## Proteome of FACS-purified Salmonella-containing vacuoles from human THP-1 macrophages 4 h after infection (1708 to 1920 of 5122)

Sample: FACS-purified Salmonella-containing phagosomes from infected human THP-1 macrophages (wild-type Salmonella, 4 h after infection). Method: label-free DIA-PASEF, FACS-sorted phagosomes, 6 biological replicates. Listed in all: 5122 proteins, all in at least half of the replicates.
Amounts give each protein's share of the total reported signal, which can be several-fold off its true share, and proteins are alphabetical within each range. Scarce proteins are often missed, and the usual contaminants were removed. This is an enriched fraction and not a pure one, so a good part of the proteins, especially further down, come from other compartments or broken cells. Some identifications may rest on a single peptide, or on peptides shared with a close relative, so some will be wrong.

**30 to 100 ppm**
symbol	name	matched species	usual location
ACAD10	Acyl-CoA dehydrogenase family member 10	Homo sapiens	
ACADSB	Short/branched chain specific acyl-CoA dehydrogenase, mitochondrial	Homo sapiens	mitochondrion
ACBD5	Acyl-CoA-binding domain-containing protein 5	Homo sapiens	peroxisome
ACLY	ATP-citrate synthase	Homo sapiens	cytoplasm and cytosol
acnA	Aconitate hydratase	Salmonella enterica	
ACP3	Prostatic acid phosphatase	Homo sapiens	secreted and cell membrane
AGPAT2	1-acyl-sn-glycerol-3-phosphate acyltransferase beta	Homo sapiens	endoplasmic reticulum
AIMP2	Aminoacyl tRNA synthase complex-interacting multifunctional protein 2	Homo sapiens	cytoplasm and cytosol
AKR7A2	Aflatoxin B1 aldehyde reductase member 2	Homo sapiens	mitochondrion and Golgi
aldB	Aldehyde dehydrogenase	Salmonella enterica	
APH1A	Gamma-secretase subunit APH-1A	Homo sapiens	endoplasmic reticulum and Golgi
ARB2BP	Putative protein ARB2BP	Homo sapiens	membrane
ARHGAP30	Rho GTPase-activating protein 30	Homo sapiens	cytoplasmic vesicle
ARL2	ADP-ribosylation factor-like protein 2	Homo sapiens	mitochondrion and cytoplasm
asd	Aspartate-semialdehyde dehydrogenase	Salmonella enterica	
ATP13A3	Polyamine-transporting ATPase 13A3	Homo sapiens	recycling endosome membrane and early endosome membrane
B4GALT7	Beta-1,4-galactosyltransferase 7	Homo sapiens	Golgi
BCKDK	Branched-chain alpha-ketoacid dehydrogenase kinase	Homo sapiens	mitochondrion
BET1	BET1 homolog	Homo sapiens	endoplasmic reticulum and Golgi
BRI3BP	BRI3-binding protein	Homo sapiens	mitochondrion
carB	Carbamoyl-phosphate synthase large chain	Salmonella enterica	
CBR1	Carbonyl reductase [NADPH] 1	Homo sapiens	cytoplasm
CCDC134	Coiled-coil domain-containing protein 134	Homo sapiens	endoplasmic reticulum and secreted
CCT3	T-complex protein 1 subunit gamma	Homo sapiens	cytoplasm
CCT6B	T-complex protein 1 subunit zeta-2	Homo sapiens	cytoplasm
CD70	CD70 antigen	Homo sapiens	cell membrane
CHCHD1	Small ribosomal subunit protein mS37	Homo sapiens	mitochondrion and nucleus
CHIT1	Chitotriosidase-1	Homo sapiens	secreted and lysosome
CHMP4B	Charged multivesicular body protein 4b	Homo sapiens	cytoplasm and cytosol
CLPTM1L	Lipid scramblase CLPTM1L	Homo sapiens	endoplasmic reticulum
CMPK1	UMP-CMP kinase	Homo sapiens	nucleus and cytoplasm
COPB2	Coatomer subunit beta'	Homo sapiens	cytoplasm and cytosol
COQ7	NADPH-dependent 3-demethoxyubiquinone 3-hydroxylase, mitochondrial	Homo sapiens	mitochondrion and nucleus
CRAT	Carnitine O-acetyltransferase	Homo sapiens	endoplasmic reticulum and peroxisome
CXCL8	Interleukin-8	Homo sapiens	secreted
CYFIP1	Cytoplasmic FMR1-interacting protein 1	Homo sapiens	cytoplasm and perinuclear region
cyoA	Ubiquinol oxidase subunit 2	Salmonella enterica	
CYP20A1	Cytochrome P450 20A1	Homo sapiens	membrane
dcrB	Inner membrane lipoprotein DcrB	Salmonella enterica	
DDX1	ATP-dependent RNA helicase DDX1	Homo sapiens	nucleus and cytoplasm
DEGS1	Sphingolipid delta(4)-desaturase DES1	Homo sapiens	mitochondrion and endoplasmic reticulum
DGUOK	Deoxyguanosine kinase, mitochondrial	Homo sapiens	mitochondrion
DHRS7B	Dehydrogenase/reductase SDR family member 7B	Homo sapiens	endoplasmic reticulum
DHRS9	Dehydrogenase/reductase SDR family member 9	Homo sapiens	microsome membrane and endoplasmic reticulum
DIPK2A	Divergent protein kinase domain 2A	Homo sapiens	cytoplasmic vesicle and copi-coated vesicle
DNAJC5	DnaJ homolog subfamily C member 5	Homo sapiens	cytoplasm and cytosol
DNASE2	Deoxyribonuclease-2-alpha	Homo sapiens	lysosome
DPY19L1	Protein C-mannosyl-transferase DPY19L1	Homo sapiens	endoplasmic reticulum
DPY19L3	Protein C-mannosyl-transferase DPY19L3	Homo sapiens	endoplasmic reticulum
dsbA	Thiol:disulfide interchange protein	Salmonella enterica	
DTX3L	E3 ubiquitin-protein ligase DTX3L	Homo sapiens	cytoplasm and nucleus
EEF1B2	Elongation factor 1-beta	Homo sapiens	
EEF1D	Elongation factor 1-delta	Homo sapiens	nucleus
efp	Elongation factor P	Salmonella enterica	
EHD4	EH domain-containing protein 4	Homo sapiens	early endosome membrane and recycling endosome membrane
EIF6	Eukaryotic translation initiation factor 6	Homo sapiens	cytoplasm and nucleus
ELMO2	Engulfment and cell motility protein 2	Homo sapiens	cytoplasm and cytosol
EMC8	ER membrane protein complex subunit 8	Homo sapiens	endoplasmic reticulum
EPB41L2	Band 4.1-like protein 2	Homo sapiens	cytoplasm and cytoskeleton
EXOG	Nuclease EXOG, mitochondrial	Homo sapiens	mitochondrion
FAM20B	Glycosaminoglycan xylosylkinase	Homo sapiens	Golgi
FCGRT	IgG receptor FcRn large subunit p51	Homo sapiens	cell membrane and endosome membrane
fdoG	Hypothetical 1 formate dehydrogenase-O, major subunit	Salmonella enterica	
FDX1	Adrenodoxin, mitochondrial	Homo sapiens	mitochondrion
frr	Ribosome-recycling factor	Salmonella enterica	
FUT8	Alpha-(1,6)-fucosyltransferase	Homo sapiens	Golgi
GAR1	H/ACA ribonucleoprotein complex subunit 1	Homo sapiens	nucleus and nucleolus
GGT1	Glutathione hydrolase 1 proenzyme	Homo sapiens	cell membrane
GLG1	Golgi apparatus protein 1	Homo sapiens	Golgi and cytoplasm
glnH	Glutamine ABC transporter substrate-binding protein GlnH	Salmonella enterica	
glpA	Glycerol-3-phosphate dehydrogenase	Salmonella enterica	
GOLIM4	Golgi integral membrane protein 4	Homo sapiens	Golgi and endosome membrane
GOLT1B	Vesicle transport protein GOT1B	Homo sapiens	Golgi
GOSR1	Golgi SNAP receptor complex member 1	Homo sapiens	Golgi
GPC3	Glypican-3	Homo sapiens	cell membrane
GPI	Glucose-6-phosphate isomerase	Homo sapiens	cytoplasm and secreted
GPR108	Protein GPR108	Homo sapiens	Golgi
GRPEL2	GrpE protein homolog 2, mitochondrial	Homo sapiens	mitochondrion
hisF	Imidazole glycerol phosphate synthase subunit HisF	Salmonella enterica	
HK2	Hexokinase-2	Homo sapiens	mitochondrion and cytoplasm
HLA-DRA	HLA class II histocompatibility antigen, DR alpha chain	Homo sapiens	cell membrane and endoplasmic reticulum
HMGB2	High mobility group protein B2	Homo sapiens	nucleus and chromosome
HNRNPA1	Heterogeneous nuclear ribonucleoprotein A1	Homo sapiens	nucleus and cytoplasm
HNRNPK	Heterogeneous nuclear ribonucleoprotein K	Homo sapiens	cytoplasm and nucleus
HNRNPUL1	Heterogeneous nuclear ribonucleoprotein U-like protein 1	Homo sapiens	nucleus
HSD17B7	3-keto-steroid reductase/17-beta-hydroxysteroid dehydrogenase 7	Homo sapiens	endoplasmic reticulum
HSPA1A/HSPA1B	Heat shock 70 kDa protein 1A	Homo sapiens	cytoplasm and nucleus
HSPH1	Heat shock protein 105 kDa	Homo sapiens	cytoplasm
htpG	Chaperone protein HtpG	Salmonella enterica	
IFI30	Gamma-interferon-inducible lysosomal thiol reductase	Homo sapiens	secreted and lysosome
ilvC	Ketol-acid reductoisomerase (NADP(+))	Salmonella enterica	
IRAG2	Inositol 1,4,5-triphosphate receptor associated 2	Homo sapiens	cytoplasm and endoplasmic reticulum
ISCA2	Iron-sulfur cluster assembly 2 homolog, mitochondrial	Homo sapiens	mitochondrion
ISCU	Iron-sulfur cluster assembly enzyme ISCU	Homo sapiens	mitochondrion and cytoplasm
ITGA6	Integrin alpha-6	Homo sapiens	cell membrane
ITGB7	Integrin beta-7	Homo sapiens	cell membrane
ITPRID1	Protein ITPRID1	Homo sapiens	
LAIR1	Leukocyte-associated immunoglobulin-like receptor 1	Homo sapiens	cell membrane
LAMTOR3	Ragulator complex protein LAMTOR3	Homo sapiens	late endosome membrane
LITAF	Lipopolysaccharide-induced tumor necrosis factor-alpha factor	Homo sapiens	cytoplasm and nucleus
lrp	Leucine-responsive regulatory protein	Salmonella enterica	
LRRC8A	Volume-regulated anion channel subunit LRRC8A	Homo sapiens	cell membrane and lysosome
MGAT4B	Alpha-1,3-mannosyl-glycoprotein 4-beta-N-acetylglucosaminyltransferase B	Homo sapiens	Golgi
MIA3	Transport and Golgi organization protein 1 homolog	Homo sapiens	endoplasmic reticulum
MIEF1	Mitochondrial ribosome and complex I assembly factor AltMIEF1	Homo sapiens	mitochondrion
MSRB2	Methionine-R-sulfoxide reductase B2, mitochondrial	Homo sapiens	mitochondrion
MTARC1	Mitochondrial amidoxime-reducing component 1	Homo sapiens	mitochondrion and membrane
MTG1	Mitochondrial ribosome-associated GTPase 1	Homo sapiens	mitochondrion
MTHFS	5-formyltetrahydrofolate cyclo-ligase	Homo sapiens	cytoplasm
MTIF3	Translation initiation factor IF-3, mitochondrial	Homo sapiens	mitochondrion
MX1	Interferon-induced GTP-binding protein Mx1	Homo sapiens	cytoplasm and endoplasmic reticulum
MYO1B	Unconventional myosin-Ib	Homo sapiens	
NAPG	Gamma-soluble NSF attachment protein	Homo sapiens	membrane and Golgi
NCCRP1	F-box only protein 50	Homo sapiens	cytoplasm
NDUFA1	NADH dehydrogenase [ubiquinone] 1 alpha subcomplex subunit 1	Homo sapiens	mitochondrion
NME1	Nucleoside diphosphate kinase A	Homo sapiens	cytoplasm and nucleus
NOP2	28S rRNA (cytosine(4447)-C(5))-methyltransferase	Homo sapiens	nucleus and nucleolus
NPC1	NPC intracellular cholesterol transporter 1	Homo sapiens	late endosome membrane and lysosome
nrdA	Ribonucleoside-diphosphate reductase	Salmonella enterica	
NUP155	Nuclear pore complex protein Nup155	Homo sapiens	nucleus and nuclear pore complex
OXNAD1	Oxidoreductase NAD-binding domain-containing protein 1	Homo sapiens	
PABPC4	Polyadenylate-binding protein 4	Homo sapiens	cytoplasm
PBXIP1	Pre-B-cell leukemia transcription factor-interacting protein 1	Homo sapiens	cytoplasm and cytoskeleton
PCSK6	Proprotein convertase subtilisin/kexin type 6	Homo sapiens	secreted and endoplasmic reticulum
PDCD6	Programmed cell death protein 6	Homo sapiens	endoplasmic reticulum and cytoplasmic vesicle
PDCD6IP	Programmed cell death 6-interacting protein	Homo sapiens	cytoplasm and cytosol
PDF	Peptide deformylase, mitochondrial	Homo sapiens	mitochondrion
pepD	Aminoacyl-histidine dipeptidase	Salmonella enterica	
PEX16	Peroxisomal membrane protein PEX16	Homo sapiens	peroxisome
PGS1	CDP-diacylglycerol--glycerol-3-phosphate 3-phosphatidyltransferase, mitochondrial	Homo sapiens	mitochondrion
PICALM	Phosphatidylinositol-binding clathrin assembly protein	Homo sapiens	cell membrane and membrane
PIGT	GPI-anchor transamidase component PIGT	Homo sapiens	endoplasmic reticulum
pnp	Polyribonucleotide nucleotidyltransferase	Salmonella enterica	cytoplasm
POLG	DNA polymerase subunit gamma-1	Homo sapiens	mitochondrion
POLRMT	DNA-directed RNA polymerase, mitochondrial	Homo sapiens	mitochondrion
ppa	Inorganic pyrophosphatase	Salmonella enterica	
PPP1R9B	Neurabin-2	Homo sapiens	cytoplasm and cytoskeleton
PRPF19	Pre-mRNA-processing factor 19	Homo sapiens	nucleus and nucleoplasm
PSMC3	26S proteasome regulatory subunit 6A	Homo sapiens	cytoplasm and nucleus
PSMD2	26S proteasome non-ATPase regulatory subunit 2	Homo sapiens	
PSPC1	Paraspeckle component 1	Homo sapiens	nucleus and nucleolus
PTGES2	Prostaglandin E synthase 2	Homo sapiens	Golgi and cytoplasm
purT	Formate-dependent phosphoribosylglycinamide formyltransferase	Salmonella enterica	
pykA	Pyruvate kinase	Salmonella enterica	
QDPR	Dihydropteridine reductase	Homo sapiens	
QSOX2	Sulfhydryl oxidase 2	Homo sapiens	membrane and secreted
RAB24	Ras-related protein Rab-24	Homo sapiens	cytoplasm and cytosol
RAB34	Ras-related protein Rab-34	Homo sapiens	cytoplasm and Golgi
RAB4B	Ras-related protein Rab-4B	Homo sapiens	cell membrane and early endosome membrane
RAB6B	Ras-related protein Rab-6B	Homo sapiens	Golgi and endoplasmic reticulum
RANBP6	Ran-binding protein 6	Homo sapiens	cytoplasm and nucleus
RAP2C	Ras-related protein Rap-2c	Homo sapiens	cytoplasm and recycling endosome membrane
RARS1	Arginine--tRNA ligase, cytoplasmic	Homo sapiens	cytoplasm and cytosol
RDH10	Retinol dehydrogenase 10	Homo sapiens	microsome membrane and endoplasmic reticulum
rfaD	ADP-L-glycero-D-manno-heptose-6-epimerase	Salmonella enterica	
RSL1D1	Ribosomal L1 domain-containing protein 1	Homo sapiens	nucleus and nucleolus
SARDH	Sarcosine dehydrogenase, mitochondrial	Homo sapiens	mitochondrion
SCO2	Protein SCO2 homolog, mitochondrial	Homo sapiens	mitochondrion
SEC61G	Protein transport protein Sec61 subunit gamma	Homo sapiens	endoplasmic reticulum
serA	D-3-phosphoglycerate dehydrogenase	Salmonella enterica	
SGPL1	Sphingosine-1-phosphate lyase 1	Homo sapiens	endoplasmic reticulum
SL1344_1517	Possible ATP-binding protein	Salmonella enterica	
SL1344_4450	Hypothetical aldehyde dehydrogenase	Salmonella enterica	
SLC27A2	Long-chain fatty acid transport protein 2	Homo sapiens	endoplasmic reticulum and peroxisome
SLC67A1	Solute carrier family 67 member A1	Homo sapiens	apical cell membrane
SLC6A6	Sodium- and chloride-dependent taurine transporter	Homo sapiens	cell membrane
SMIM20	Small integral membrane protein 20	Homo sapiens	mitochondrion and secreted
SNRPB/SNRPN	Small nuclear ribonucleoprotein-associated proteins B and B'	Homo sapiens	cytoplasm and cytosol
SNRPD3	Small nuclear ribonucleoprotein Sm D3	Homo sapiens	cytoplasm and cytosol
SNX3	Sorting nexin-3	Homo sapiens	early endosome and cytoplasmic vesicle
SOS1	Son of sevenless homolog 1	Homo sapiens	
SPRYD4	SPRY domain-containing protein 4	Homo sapiens	
SPTAN1	Spectrin alpha chain, non-erythrocytic 1	Homo sapiens	cytoplasm and cytoskeleton
SPTBN1	Spectrin beta chain, non-erythrocytic 1	Homo sapiens	cytoplasm and cytoskeleton
SRP9	Signal recognition particle 9 kDa protein	Homo sapiens	cytoplasm
ST3GAL6	Type 2 lactosamine alpha-2,3-sialyltransferase	Homo sapiens	Golgi
STK11IP	Serine/threonine-protein kinase 11-interacting protein	Homo sapiens	cytoplasm
STX4	Syntaxin-4	Homo sapiens	cell membrane and cell projection
TEX10	Testis-expressed protein 10	Homo sapiens	nucleus and nucleoplasm
TGOLN2	Trans-Golgi network integral membrane protein 2	Homo sapiens	cell membrane and Golgi
TIMM13	Mitochondrial import inner membrane translocase subunit Tim13	Homo sapiens	mitochondrion
TIMM21	Mitochondrial import inner membrane translocase subunit Tim21	Homo sapiens	mitochondrion
TIMP1	Metalloproteinase inhibitor 1	Homo sapiens	secreted
TKTL1	Transketolase-like protein 1	Homo sapiens	cytoplasm
TMEM11	Transmembrane protein 11, mitochondrial	Homo sapiens	mitochondrion
TMEM115	Transmembrane protein 115	Homo sapiens	Golgi
TMEM147	BOS complex subunit TMEM147	Homo sapiens	endoplasmic reticulum and nucleus
TMEM167B	Protein kish-B	Homo sapiens	Golgi
TMEM256	Transmembrane protein 256	Homo sapiens	membrane
TMEM258	Dolichyl-diphosphooligosaccharide--protein glycosyltransferase subunit TMEM258	Homo sapiens	membrane and endoplasmic reticulum
tpiA	Triosephosphate isomerase	Salmonella enterica	
TPM3	Tropomyosin alpha-3 chain	Homo sapiens	cytoplasm and cytoskeleton
TRMT112	Multifunctional methyltransferase subunit TRM112-like protein	Homo sapiens	nucleus and nucleoplasm
trxB	Thioredoxin reductase	Salmonella enterica	
TSPAN14	Tetraspanin-14	Homo sapiens	cell membrane
TST	Thiosulfate sulfurtransferase	Homo sapiens	mitochondrion
TTC13	Tetratricopeptide repeat protein 13	Homo sapiens	
TUBA4B	Tubulin-like protein alpha-4B	Homo sapiens	cytoplasm and cytoskeleton
UBXN4	UBX domain-containing protein 4	Homo sapiens	endoplasmic reticulum and nucleus
UNC93B1	Protein unc-93 homolog B1	Homo sapiens	endoplasmic reticulum and endosome
VPS26A	Vacuolar protein sorting-associated protein 26A	Homo sapiens	cytoplasm and endosome membrane
VPS45	Vacuolar protein sorting-associated protein 45	Homo sapiens	Golgi and endosome membrane
VPS4B	Vacuolar protein sorting-associated protein 4B	Homo sapiens	late endosome membrane
WASHC5	WASH complex subunit 5	Homo sapiens	cytoplasm and cytosol
wrbA	NAD(P)H dehydrogenase (quinone)	Salmonella enterica	
XPO1	Exportin-1	Homo sapiens	cytoplasm and nucleus
ydfG	Bifunctional NADP-dependent 3-hydroxy acid dehydrogenase/3-hydroxypropionate dehydrogenase YdfG	Salmonella enterica	
yhbH	Probable sigma(54) modulation protein	Salmonella enterica	
yliJ	Glutathione S-transferase family protein	Salmonella enterica	
yneA	Autoinducer 2-binding protein LsrB	Salmonella enterica	
yniC	Hexitol phosphatase HxpB	Salmonella enterica	
ZG16B	Pancreatic adenocarcinoma up-regulated factor	Homo sapiens	secreted and cytoplasm
ZW10	Centromere/kinetochore protein zw10 homolog	Homo sapiens	cytoplasm and endoplasmic reticulum